== CTHT_0012830, Vacuolar ATP synthase subunit e-like protein, Chaetomium thermophilum ==

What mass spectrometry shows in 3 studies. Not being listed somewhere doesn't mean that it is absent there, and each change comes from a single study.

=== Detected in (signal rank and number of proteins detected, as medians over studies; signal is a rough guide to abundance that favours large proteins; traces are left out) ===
  cultured cells; no. 1100 of 5000 (1 study)
  mycelium; no. 1100 of 3700 (1 study)

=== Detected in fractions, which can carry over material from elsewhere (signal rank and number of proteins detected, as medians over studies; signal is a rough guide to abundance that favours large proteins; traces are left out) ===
  cultured cells, high-molecular-weight SEC fractions; no. 440 of 3000 (1 study)